Staphylococcus aureus SAOUHSC_00702, PPC domain-containing protein

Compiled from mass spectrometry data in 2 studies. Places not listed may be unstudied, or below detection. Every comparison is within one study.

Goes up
ciprofloxacin-resistant Staphylococcus aureus (strain NCTC 8325 background) vs ciprofloxacin-sensitive Staphylococcus aureus (strain NCTC 8325 background); ciprofloxacin-resistant vs ciprofloxacin-sensitive strain, both in TSB medium: 15× (n=3)
Staphylococcus aureus USA300 JE2 strains grown in Mueller-Hinton broth; monensin-resistant mutant 1 vs susceptible parent strain: 1.9× (n=2)

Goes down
ciprofloxacin-resistant Staphylococcus aureus (strain NCTC 8325 background); A549 cell infection environment vs TSB medium: 2.2× (n=3)
Staphylococcus aureus USA300 JE2 strains grown in Mueller-Hinton broth; monensin-resistant mutant 4 vs susceptible parent strain: 1.5× (n=2)